**Homo sapiens CEP85 Centrosomal protein of 85 kDa**

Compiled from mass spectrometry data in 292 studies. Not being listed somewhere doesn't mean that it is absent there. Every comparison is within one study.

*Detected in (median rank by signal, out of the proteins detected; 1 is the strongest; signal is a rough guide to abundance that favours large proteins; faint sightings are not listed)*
OV81.2 cells | rank 430 of 7200 (1 study)
OV231 cells | rank 1000 of 7200 (1 study)
PEO1 cells | rank 1100 of 6300 (1 study)
transplanted colon organoids | rank 1200 of 4700 (1 study)
pelvis bone marrow | rank 1300 of 5500 (1 study)
LS174T cells | rank 1400 of 6000 (1 study)
BeWo b30 cells | rank 1100 of 4000 (1 study)
low-grade serous ovarian carcinoma cell lines | rank 1400 of 5500 (1 study)
colon organoids | rank 1800 of 7500 (1 study)
pelvis | rank 1600 of 5400 (1 study)
LP-1 cells | rank 2000 of 8100 (1 study)
HMC3 cells | rank 2100 of 8100 (2 studies, 1900 to 2200)
OPM-2 cells | rank 2100 of 8100 (1 study)
T-REx-293 cells | rank 2400 of 8900 (1 study)
MD55A3 cells | rank 2300 of 7700 (1 study)
prostate cancer cells | rank 2200 of 7100 (3 studies, 850 to 4100)
RC-K8 cells | rank 2400 of 7800 (1 study)
vertebra bone marrow | rank 2100 of 5400 (1 study)
NALM-6 cells | rank 2700 of 8100 (1 study)
EGI-1 cells | rank 2300 of 5800 (1 study)
1321N1 cells | rank 3200 of 11000 (1 study)
LPS141 cells | rank 2700 of 6600 (1 study)
cultured breast cell line | rank 2700 of 6900 (1 study)
embryoid bodies | rank 2800 of 7200 (1 study)
induced pluripotent stem cells | rank 2900 of 7900 (10 studies, middle half 2500 to 4000)
H460 cells | rank 2700 of 6500 (1 study)
blastocyst | rank 2600 of 5800 (1 study)
trophoblast stem cells | rank 2200 of 4400 (1 study)
SK-MEL-28 cells | rank 3600 of 11000 (1 study)
germinal vesicle oocytes | rank 2800 of 6000 (1 study)
MDA-MB-468 cells | rank 3400 of 8800 (2 studies, 3200 to 3500)
NCI-H929 cells | rank 3300 of 8500 (1 study)
KM12 cells | rank 3000 of 6700 (1 study)
BT-549 cells | rank 3200 of 7500 (1 study)
22Rv1 cells | rank 3100 of 7300 (1 study)
T-ALL cells | rank 3300 of 7500 (1 study)
OVCAR-8 cells | rank 3100 of 6300 (2 studies, 3000 to 3200)
MEG-01 cells | rank 3500 of 7400 (1 study)
THP-1 cells | rank 3200 of 6100 (6 studies, 1300 to 4100)
OECM-1 cells | rank 3300 of 6700 (1 study)
HaCaT cells (Homo sapiens with Human alphaherpesvirus 1) | rank 3100 of 5800 (1 study)
Ishikawa cells | rank 3400 of 6800 (1 study)
PANC-1 cells | rank 3600 of 7800 (3 studies, 3600 to 4100)
HaCaT cells | rank 3800 of 8400 (3 studies, 3200 to 6600)
MDA-MB-231 cells | rank 3400 of 6600 (9 studies, middle half 2700 to 4800)
HT-1080 cells | rank 3900 of 8900 (1 study)
DAOY cells | rank 3500 of 7000 (1 study)
H1299 cells | rank 3600 of 7500 (2 studies, 3000 to 4300)
iPSC-derived midbrain progenitor cells | rank 3400 of 6700 (1 study)
lymphoma cell lines | rank 4000 of 9100 (1 study)
A549 cells (Homo sapiens with Simian adenovirus Y25 with Severe acute respiratory syndrome coronavirus 2) | rank 3400 of 6400 (1 study)
JJN-3 cells | rank 3900 of 8400 (1 study)
LS180 cells | rank 4400 of 11000 (1 study)
HAP1 cells | rank 3600 of 7100 (8 studies, middle half 3500 to 4300)
PC-3 cells | rank 3700 of 7500 (4 studies, 2100 to 5200)
UT-7 cells | rank 3300 of 5900 (1 study)
U1 cells (Homo sapiens with Human immunodeficiency virus 1) | rank 3400 of 6400 (1 study)
SNU-C5 cells (Homo sapiens with Escherichia coli) | rank 4100 of 9100 (1 study)
OVCAR-3 cells | rank 4000 of 8700 (2 studies, 1100 to 6900)
melanoma | rank 3700 of 7400 (2 studies, 2900 to 4500)
skull bone marrow | rank 2900 of 4300 (1 study)
U-937 cells | rank 3500 of 6400 (3 studies, 3200 to 3700)
K562 cells | rank 3600 of 7000 (16 studies, middle half 2500 to 4600)
SNU-C5 cells | rank 3900 of 8000 (1 study)
vertebra | rank 3300 of 5700 (1 study)
GP2d cells | rank 3500 of 6200 (1 study)
HCT116 cells | rank 3700 of 7100 (12 studies, middle half 3300 to 4100)
Ewing sarcoma cells | rank 3800 of 7300 (1 study)
HEK293 cells | rank 3800 of 7400 (20 studies, middle half 3100 to 4600)
hESC-derived organoids | rank 3700 of 7200 (1 study)
HUVEC-CS cells | rank 3400 of 5900 (1 study)
MM.1S cells | rank 3900 of 7600 (2 studies, 3700 to 4100)
SCaBER cells | rank 3300 of 5400 (1 study)
embryonic stem cells | rank 4200 of 9000 (3 studies, 3800 to 5500)
AML cells | rank 3400 of 5700 (1 study)
colon cancer cells | rank 3600 of 6100 (1 study)
Flp-In T-REx 293 cells | rank 4200 of 8300 (1 study)
RPMI-8226 cells | rank 3600 of 6200 (2 studies, 2800 to 4400)
KBM-7 cells | rank 4000 of 7500 (1 study)
VL-17A cells | rank 3600 of 6100 (1 study)
PLB-985 cells | rank 3600 of 5900 (1 study)
AC16 cells | rank 3700 of 6500 (2 studies, 3000 to 4500)
A375 cells | rank 4100 of 8000 (5 studies, 2500 to 5400)
Ramos cells | rank 3800 of 6700 (2 studies, 3200 to 4400)
HT-29 cells | rank 4000 of 7500 (3 studies, 2200 to 6800)
D283 Med cells | rank 4500 of 9600 (1 study)
RKO cells | rank 4000 of 7300 (3 studies, 2400 to 4400)
cancer cell lines | rank 3900 of 6900 (2 studies, 3600 to 4200)
MM6 cells | rank 3600 of 5900 (1 study)
MOLM-13 cells | rank 3800 of 6600 (2 studies, 2600 to 5100)
HMy2.C1R cells | rank 4100 of 7700 (1 study)
induced neurons | rank 4300 of 8100 (2 studies, 3400 to 5100)
trophectoderm-like cells | rank 4400 of 8600 (1 study)
HEL92.1.7 cells | rank 3600 of 5800 (1 study)
MOLT-4 cells | rank 3500 of 5600 (2 studies, 3000 to 4000)
SUM159PT cells | rank 4000 of 6800 (2 studies, 3800 to 4100)
renal proximal tubular epithelial cells (Homo sapiens with BK polyomavirus) | rank 4200 of 7500 (1 study)
HEK293T cells (Homo sapiens with Severe acute respiratory syndrome coronavirus 2) | rank 3500 of 5200 (1 study)
THP-1 macrophages | rank 3800 of 6300 (2 studies, 3100 to 4500)
SKOV3-IP1 cells | rank 3800 of 6300 (1 study)
Mono-Mac-6 cells | rank 3800 of 6000 (1 study)
cervical squamous cell carcinoma cells | rank 3900 of 6300 (1 study)
HEK293T cells | rank 4200 of 7400 (15 studies, middle half 3500 to 4600)
Panc 10.05 cells | rank 3600 of 5500 (1 study)
renal proximal tubular epithelial cells | rank 4200 of 7500 (1 study)
HL-60 cells | rank 3700 of 5700 (3 studies, 2600 to 3700)
293T cells | rank 4300 of 7600 (1 study)
urothelial cells (Homo sapiens with BK polyomavirus) | rank 4300 of 7500 (1 study)
PL-21 cells | rank 3700 of 5700 (1 study)
293T cells (Homo sapiens with Severe acute respiratory syndrome coronavirus 2) | rank 4300 of 7600 (1 study)
MV4-11 cells | rank 4000 of 6700 (5 studies, 1600 to 5500)
OCI-AML3 cells | rank 3800 of 6000 (1 study)
RS4;11 cells | rank 3800 of 5800 (1 study)
glioma stem cells | rank 4600 of 8500 (2 studies, 2900 to 6300)
MIA PaCa-2 cells | rank 4100 of 7000 (1 study)
KG-1 cells | rank 3900 of 6000 (1 study)
SKM-1 cells | rank 3900 of 6000 (1 study)
SK-N-BE(2) cells | rank 3900 of 6000 (1 study)
SIG-M5 cells | rank 3800 of 5800 (1 study)
urothelial cells | rank 4400 of 7500 (1 study)
OCI-AML2 cells | rank 3900 of 6100 (1 study)
NB4 cells | rank 3900 of 6000 (1 study)
OCI-Ly1 cells | rank 4500 of 7900 (1 study)
osteosarcoma cells | rank 4300 of 7100 (1 study)
SH-SY5Y cells | rank 4800 of 9000 (6 studies, 3000 to 6500)
Kasumi-1 cells | rank 3900 of 5900 (1 study)
A549-ACE2 cells (Homo sapiens with Severe acute respiratory syndrome coronavirus 2) | rank 4000 of 6300 (1 study)
Merkel cell carcinoma xenograft tumor (Homo sapiens with Mus musculus) | rank 5300 of 11000 (1 study)
hTERT RPE-1 cells | rank 4500 of 7800 (2 studies, 3800 to 5200)
OCI-AML5 cells | rank 3900 of 5900 (1 study)
HEK293 Flp-In cells | rank 4700 of 8400 (1 study)
U2OS cells | rank 4500 of 7600 (7 studies, 3400 to 6500)
SW480 cells | rank 4700 of 8200 (4 studies, 4100 to 4800)
Huh1 cells | rank 4000 of 5900 (2 studies, 2500 to 5400)
Huh7 cells | rank 4700 of 8200 (5 studies, 4400 to 5700)
COR-L24 cells | rank 4800 of 8500 (1 study)
SW620 cells | rank 4600 of 7900 (1 study)
Jurkat cells | rank 4500 of 7500 (9 studies, middle half 3800 to 4700)
giant cell tumor of bone cells | rank 4400 of 7000 (1 study)
A549-ACE2 cells | rank 4200 of 6300 (1 study)
A2780 cells | rank 4600 of 7600 (2 studies, 4300 to 4900)
SD-1 cells | rank 4000 of 5700 (1 study)
MCF-7 cells | rank 4500 of 7400 (6 studies, 2800 to 5500)
MFM223 and MDA-MB-231 cells | rank 4400 of 6900 (1 study)
SU.86.86 cells | rank 4700 of 7900 (1 study)
EOL-1 cells | rank 4100 of 5900 (1 study)
HFFF2 cells (Homo sapiens with Human betaherpesvirus 5) | rank 4400 of 6800 (1 study)
mesenchymal stem cells | rank 4400 of 6900 (2 studies, 4200 to 4600)
A549 cells (Homo sapiens with Influenza A virus) | rank 5000 of 8800 (2 studies, 4400 to 5600)
WM239A cells | rank 4500 of 7100 (1 study)
Huh7 cells (Homo sapiens with Severe acute respiratory syndrome coronavirus 2) | rank 4700 of 7600 (1 study)
BT-20 cells | rank 4900 of 8100 (1 study)
H441 cells | rank 4800 of 7700 (2 studies, 4700 to 4800)
2-cell embryo | rank 4200 of 6100 (1 study)
KCNR cells | rank 5100 of 8700 (1 study)
LM2 cells | rank 4700 of 7400 (1 study)
HPAC cells | rank 4300 of 6100 (1 study)
NCI-H2030 cells | rank 4800 of 7900 (1 study)
GAMG cells | rank 4700 of 7400 (1 study)
lentoid bodies | rank 5100 of 8700 (1 study)
leukemic stem/progenitor cells | rank 4900 of 7800 (1 study)
QBI-293 cells | rank 4600 of 7000 (1 study)
TIG-3 cells | rank 4500 of 6700 (1 study)
THP-1 macrophages (Homo sapiens with Vaccinia virus) | rank 4700 of 7200 (1 study)
colorectal cancer organoids | rank 4400 of 6400 (1 study)
MAST109 cells | rank 5200 of 8700 (1 study)
mobilized peripheral blood CD34+ cells | rank 5000 of 8300 (1 study)
MEL202 R625G-DEG cells | rank 5000 of 7900 (1 study)
A549 cells | rank 5100 of 8100 (7 studies, 3300 to 6400)
brain endothelial cells | rank 5200 of 8500 (1 study)
foreskin fibroblasts | rank 4900 of 7200 (1 study)
Flp-In 293 cells | rank 5000 of 7700 (1 study)
BLM cells | rank 5000 of 7700 (1 study)
aortic endothelial cells | rank 5300 of 8600 (1 study)
Mast97 cells | rank 5400 of 8700 (1 study)
Huh7 cells (Homo sapiens with MERS coronavirus) | rank 4800 of 6900 (1 study)
A431 cells | rank 5100 of 7900 (1 study)
placenta barrier model | rank 4900 of 7200 (1 study)
DLD-1 cells | rank 5600 of 9300 (2 studies, 5500 to 5700)
NCI-H1975 cells | rank 5200 of 7900 (1 study)
KYSE-270 cells | rank 5400 of 8300 (1 study)
LS1034 cells | rank 5300 of 7900 (1 study)
kidney endothelial cells | rank 5600 of 8500 (1 study)
SK-MEL-2 cells | rank 5400 of 8000 (1 study)
SK-MEL-147 cells | rank 5500 of 8000 (1 study)
NCI-H660 cells | rank 6000 of 9500 (1 study)
lung endothelial cells | rank 5900 of 8500 (1 study)

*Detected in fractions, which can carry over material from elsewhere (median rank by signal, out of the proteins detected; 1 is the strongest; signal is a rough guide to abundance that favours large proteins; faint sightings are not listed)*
KE-37 cells, centrosomes | rank 280 of 3000 (1 study)
U2OS cells, nucleus | rank 710 of 3100 (1 study)

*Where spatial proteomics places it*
nucleus | U2OS cells, Flp-In 293 cells, CFBE41o- cells

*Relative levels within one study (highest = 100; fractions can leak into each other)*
haematopoietic and lymphoid cancer cell lines 100, esophagus cancer cell lines 63, bone cancer cell lines 59, lung cancer cell lines 57, down to biliary tract cancer cell lines 23
induced pluripotent stem cells 100, embryoid bodies 97, foreskin fibroblasts 37
Jurkat cells 100, CAL-33 cells 100, HEK293T cells 87, SK-N-AS cells 48

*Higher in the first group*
differentiated cells vs stem cells, in differentiated epithelial cells of human colon organoids grown in vitro vs stem cells of human colon organoids grown in vitro: 2.4-fold (n=3)
goblet cells vs stem cells, in goblet cells of human colon organoids grown in vitro vs stem cells of human colon organoids grown in vitro: 1.5-fold (n=3)
indisulam (24 h) vs DMSO, in human HCT116 cells: 1.5-fold (n=6)
MG132 vs DMSO in complete medium, in human HEK293T cells: 1.6-fold (n=4)
iPSC 201B7 vs parental dermal fibroblasts, in human induced pluripotent stem cells 201B7 vs human dermal fibroblasts HDF1388 in culture: quantified only in iPSC (n=3)
day 7 of neuronal differentiation vs undifferentiated iPSCs, in human KOLF2.1J iPSCs differentiated into neurons in culture: 1.7-fold (n=5)
day 10 of neuronal differentiation vs undifferentiated iPSCs, in human KOLF2.1J iPSCs differentiated into neurons in culture: 2.1-fold (n=5)
day 14 of neuronal differentiation vs undifferentiated iPSCs, in human KOLF2.1J iPSCs differentiated into neurons in culture: 4.5-fold (n=5)
day 21 of neuronal differentiation vs undifferentiated iPSCs, in human KOLF2.1J iPSCs differentiated into neurons in culture: 4.1-fold (n=5)
day 28 of neuronal differentiation vs undifferentiated iPSCs, in human KOLF2.1J iPSCs differentiated into neurons in culture: 5-fold (n=5)
large cell neuroendocrine carcinoma vs adenocarcinoma, in early-stage non-small cell lung cancer tumours: 1.4-fold (n=10)
3 nM carfilzomib (16 h) vs DMSO, in human OPM2 multiple myeloma cells: 1.4-fold (n=3)
48 h after enzymatic dissociation vs undissociated monolayer, in human induced pluripotent stem cell-derived retinal pigment epithelium monolayers: 1.3-fold (n=3)
Semliki Forest virus infection vs mock, in human THP-1 cells: 1.9-fold (n=4)

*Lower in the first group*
6 Gy irradiation (48 h) vs untreated, in PBRM1 knockout cells, in human 1BR3-hTERT immortalized fibroblasts: 3.1-fold (n=2)
Torin vs DMSO, in cultured human cells (FamC set): 1.3-fold (n=4)
14 days of differentiation (PBS) vs undifferentiated, in human neural stem cells differentiated in culture for 14 days vs human neural stem cells in culture: 1.7-fold (n=3)
orthochromatic stage vs polychromatophilic stage, in FACS-sorted erythroid cells from in vitro differentiation of human CD34+ hematopoietic stem and progenitor cells: 1.5-fold (n=4)
YRDC knockdown vs control knockdown, both in high threonine medium, in human GSC456 glioblastoma stem cells: 1.3-fold (n=4)
gefitinib-resistant HCC827/GR vs parental HCC827, in human HCC827 lung adenocarcinoma cells: 1.7-fold (n=3)
diclofenac vs DMSO vehicle, in human HepG2 hepatoma cells: 1.6-fold (n=3)
narciclasine (24 h) vs DMSO, in human HMC3 microglial cells: 1.6-fold (n=3)
Torin2 (24 h) vs DMSO, in human HMC3 microglial cells: 1.9-fold (n=3)
Inflachromene (5 days) vs untreated, in proliferative early-passage human IMR90 lung fibroblasts: 2.1-fold (n=3)
DMAG-17 (3 days) vs untreated, in proliferative early-passage human IMR90 lung fibroblasts: 1.7-fold (n=3)
serum starvation (0.01% FBS, 1 day) vs complete medium, in proliferative early-passage human IMR90 lung fibroblasts: 2-fold (n=3)
day 2 vs day 0 of neuronal differentiation, in H9 human embryonic stem cells differentiating into induced neurons by NGN2 induction: 1.4-fold (n=2)
day 4 vs day 0 of neuronal differentiation, in H9 human embryonic stem cells differentiating into induced neurons by NGN2 induction: 1.7-fold (n=2)
day 6 vs day 0 of neuronal differentiation, in H9 human embryonic stem cells differentiating into induced neurons by NGN2 induction: 1.5-fold (n=2)
day 8 vs day 0 of neuronal differentiation, in H9 human embryonic stem cells differentiating into induced neurons by NGN2 induction: 1.5-fold (n=2); this study has 2 more such comparisons
day 7 of neuronal induction vs undifferentiated iPSCs, in human iPSC-derived cells carrying doxycycline-inducible NGN2, cultured feeder-free: 1.9-fold (n=3)
day 14 of neuronal induction vs undifferentiated iPSCs, in human iPSC-derived cells carrying doxycycline-inducible NGN2, cultured feeder-free: 1.8-fold (n=3)
day 11 of differentiation vs day 0 iPSCs, in human Ff-I01 iPSCs differentiated into hepatocyte-like cells in 2D culture: 1.5-fold (n=3)
day 13 of differentiation vs day 0 iPSCs, in human Ff-I01 iPSCs differentiated into hepatocyte-like cells in 2D culture: 1.4-fold (n=3)
differentiation day 1 (24 h) vs proliferating myoblasts (day -1), in immortalized human KM155C25 skeletal muscle satellite cells: 1.3-fold (n=3)
compound T (48 h) vs DMSO, in human LNCaP cells: 1.6-fold (n=3)
IFNγ (250 U/ml, 48 h) vs untreated, in human MD55A3 melanoma cells: 3.8-fold (n=2)
palbociclib (7 days) vs DMSO, in serum-containing medium, in human MDA-MB-231 breast cancer cells: 1.4-fold (n=2)
palbociclib (7 days) vs DMSO, serum-free medium for the last 24 h, in human MDA-MB-231 breast cancer cells: 1.4-fold (n=3)
JPH203 vs untreated, in human MIA PaCa-2 pancreatic cancer cells: 1.5-fold (n=3)
palbociclib (24 h) vs DMSO, in human MM.1S multiple myeloma cells: 1.4-fold (n=2)
YKL-06-102 (24 h) vs DMSO, in human MM.1S multiple myeloma cells: 1.5-fold (n=2)
dexamethasone vs solvent control, in human MM1.S multiple myeloma cells: 1.6-fold (n=4)
dexamethasone plus spironolactone 10 µM vs solvent control, in human MM1.S multiple myeloma cells: 1.9-fold (n=4)
E14 (1 µM, 18 h) vs DMSO, in human MM.1S multiple myeloma cells: 1.6-fold (n=4)
100 nM crenolanib vs DMSO control, in human MOLM-14 acute myeloid leukemia cells: 1.3-fold (n=3)
ALKAL2 with lorlatinib vs ALKAL2 alone, 24 h, in human NB1 neuroblastoma cells: 1.4-fold (n=2)
IFN-γ (48 h) vs no IFN-γ, both with PTP4A1 siRNA, in human NCI-H1944 lung adenocarcinoma cells: 1.4-fold (n=3)
doxycycline-induced CDS2 knockout vs DMSO vehicle, in human OMM2.5 uveal melanoma cells expressing Cas9 with a doxycycline-inducible CDS2 sgRNA: 1.4-fold (n=3)
compound T (48 h) vs DMSO, in human PC3 cells: 1.6-fold (n=3)
10 µM TBBPA vs DMSO (4 days), in in vitro differentiated human SGBS adipocytes: quantified only in DMSO 4 days (n=4)
10 µM TCBPS vs DMSO (4 days), in in vitro differentiated human SGBS adipocytes: quantified only in DMSO 4 days (n=4)
3% FBS vs 10% FBS, both with retinoic acid for 6 days, in human SH-SY5Y neuroblastoma cells: quantified only in high RA d6 (n=3)
differentiation for 10 days vs undifferentiated, wild type, in human SH-SY5Y neuroblastoma cells: 1.8-fold (n=3)
hypoxia vs normoxia, both at pH 6.4, in human SW1222 colorectal cancer cells: 2-fold (n=3)
PMA-differentiated M0 macrophages vs undifferentiated THP-1 monocytes, in PMA-differentiated human THP-1 macrophages vs human THP-1 cells: 2.7-fold (n=3)

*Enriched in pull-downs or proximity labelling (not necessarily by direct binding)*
PLK1-3HA pull-down vs control pull-down, in anti-HA pull-downs from human cultured cells arrested in mitosis with nocodazole and treated with BI-2536: 6.4-fold (n=6)
FLAG-TurboID-UPF1 vs FLAG-TurboID alone, in SMG7 knockout cells, in streptavidin pull-downs of biotinylated proteins from human Flp-In T-REx 293 cells expressing FLAG-TurboID constructs: quantified only in UPF1 SMG7 KO (n=3)
BirA-ADAR1 p150 vs BirA-GFP, untreated, in BioID proximity-labeling pull-downs from human Flp-In T-REx 293 cells: quantified only in p150 untreated (n=3)
BirA-ADAR1 p150 vs BirA-GFP, both interferon alpha 2a treated, in BioID proximity-labeling pull-downs from human Flp-In T-REx 293 cells: quantified only in p150 IFN (n=3)
BirA-ADAR1 p150 vs BirA-GFP, both poly(I:C) treated, in BioID proximity-labeling pull-downs from human Flp-In T-REx 293 cells: quantified only in p150 poly(I:C) (n=3)
BirA-ADAR1 p150 EAA mutant vs BirA-GFP, both interferon alpha 2a treated, in BioID proximity-labeling pull-downs from human Flp-In T-REx 293 cells: quantified only in p150 EAA IFN (n=3)
BirA-ADAR1 p150 EAA mutant vs BirA-GFP, both poly(I:C) treated, in BioID proximity-labeling pull-downs from human Flp-In T-REx 293 cells: quantified only in p150 EAA poly(I:C) (n=3)
TOM20-miniTurbo BioID vs CPT1A-miniTurbo BioID control, in streptavidin pull-downs of biotinylated proteins from human HCT116 cells expressing endogenous miniTurbo fusions: 4.5-fold (n=2)
wild-type TTP-APEX2 pull-down vs GFP-APEX2 pull-down, in streptavidin pull-downs of APEX2-labelled proteins from human HEK293 cells expressing APEX2-fused constructs: 2.4-fold (n=3)
HA-miniTurboID-DPP9 pull-down vs DPP9 knockout cells without bait, in streptavidin pull-downs of biotinylated proteins from human HEK293 DPP9 knockout Flp-In T-REx cells: quantified only in mTB-DPP9 bait (n=3)
BirA*-LSD1 pull-down vs BirA*-NLS, in streptavidin pull-downs from human HEK293T cells transiently expressing BirA* fusion proteins: quantified only in LSD1 bait (n=3)
N-terminal BirA-PAX3-FOXO1 proximity labelling vs BirA alone, in streptavidin pull-downs of biotinylated proteins from human HEK293T cells: 2.8-fold (n=4)
C-terminal BirA-PAX3-FOXO1 proximity labelling vs BirA alone, in streptavidin pull-downs of biotinylated proteins from human HEK293T cells: 3-fold (n=4)
APEX2-HspB2 with equimolar HspB3 vs APEX2-NLS control, in streptavidin pull-downs of biotinylated proteins from human HEK293T cells: 3.6-fold (n=2)
BioID-Myc-EYA4 pull-down vs BioID-Myc alone, in streptavidin pull-downs of biotinylated proteins from human HEK293T cells expressing BioID-Myc constructs: 5.6-fold (n=4)
ZNF746 miniTurbo pull-down (DMSO) vs NLS-miniTurbo control, in streptavidin pull-downs of biotinylated proteins from human HEK293T cells expressing miniTurbo fusions: quantified only in ZNF746 DMSO (n=3)
wild-type TTP-APEX2 pull-down vs GFP-APEX2 control, in streptavidin pull-downs of APEX2-labelled proteins from doxycycline-induced human HEK293T cells expressing APEX2 fusion constructs: 2.7-fold (n=3)
TurboID::SQSTM1 pull-down vs TurboID alone, in streptavidin pull-downs of biotinylated proteins from human HEK-293T cells transduced with lentiviral constructs: 110-fold (n=4)
BioID2-LRRK2 pull-down vs BioID2 tag alone, in BioID2 streptavidin pull-downs from human HEK293T cells: 8-fold (n=9)
UltraID-MALT1 wild type vs UltraID-P2A-MALT1 control, in streptavidin pull-downs of biotin-labelled proteins from MALT1-knockout Jurkat cells reconstituted with UltraID constructs: 18-fold (n=3)
BirA-YAP pull-down vs BirA empty, in streptavidin BioID pull-downs from human LX-2 hepatic stellate cells: quantified only in BirA-YAP (n=3)
BirA-TAZ pull-down vs BirA empty, in streptavidin BioID pull-downs from human LX-2 hepatic stellate cells: quantified only in BirA-TAZ (n=3)
TurboID-CSN5 with biotin vs without biotin, in streptavidin pull-downs from human RPMI8226 cells expressing TurboID-CSN5: 4.7-fold (n=3)
TurboID-PML 3MAS mutant vs TurboID alone, in streptavidin pull-downs from human U2OS cell lines stably expressing TurboID constructs: 2.9-fold (n=3)
MX2-TurboID fusion vs TurboID released from MX2 (T2A control), no interferon, in streptavidin pull-downs of biotinylated proteins from human U87-MG cells expressing doxycycline-induced MX2 constructs with TurboID: 3.9-fold (n=4)
MX2-TurboID fusion vs TurboID released from MX2 (T2A control), both infected with HSV-1, in streptavidin pull-downs of biotinylated proteins from human U87-MG cells expressing doxycycline-induced MX2 constructs with TurboID: 3.6-fold (n=4)

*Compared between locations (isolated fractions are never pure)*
fibroblasts vs iPSCs, in Homo sapiens: 2.7-fold lower (n=3)

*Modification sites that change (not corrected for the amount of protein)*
S102 phosphorylation (Q6P2H3): 10% serum (10 min) vs untreated, in human BT-474 cells: 100-fold lower (n=4)
S17 phosphorylation (Q6P2H3): 10% serum (10 min) vs untreated, in human DLD-1 cells: 2.1-fold higher (n=4)
S17 phosphorylation (Q6P2H3): 10% serum (10 min) vs untreated, in human HaCaT cells: 1.8-fold higher (n=4)
S17 phosphorylation (Q6P2H3): Salmonella infection (30 min) vs uninfected, in human HCT116 cells: 3-fold higher (n=3)
S17 phosphorylation (Q6P2H3): Salmonella infection for 2 h vs 30 min, in human HCT116 cells: 2-fold lower (n=3)
S17 phosphorylation (Q6P2H3): 10% serum (10 min) vs untreated, in human ML-1 cells: 2.1-fold higher (n=4)
S17 phosphorylation (Q6P2H3): cisplatin for 24 h vs untreated, V5 control cells, in human OVCAR5 ovarian cancer cells: 2.1-fold lower (n=4)
S17 phosphorylation (Q6P2H3): cisplatin for 24 h vs untreated, V5-CT45 cells, in human OVCAR5 ovarian cancer cells: 3.5-fold lower (n=4)
S17 phosphorylation (Q6P2H3): LB-100 (4 µM, 12 h) vs untreated, in human SW-480 colorectal adenocarcinoma cells: 2.2-fold higher (n=4)
S270 phosphorylation (Q6P2H3): 10% serum (10 min) vs untreated, in human HepG2 cells: 6.1-fold lower (n=4)
S623 phosphorylation (Q6P2H3): DYRK1B-SFB overexpression (doxycycline, 36 h) vs DYRK1B control line, in human RPE1 epithelial cells: 1.9-fold lower (n=2)
S623 phosphorylation (Q6P2H3): DYRK1A(WT)-SFB overexpression vs parental, in human RPE-1 retinal pigment epithelial cells: 2.2-fold lower (n=4)
S623 phosphorylation (Q6P2H3): kinase-dead DYRK1A(K188R)-SFB vs wild-type DYRK1A-SFB overexpression, in human RPE-1 retinal pigment epithelial cells: 2.4-fold higher (n=4)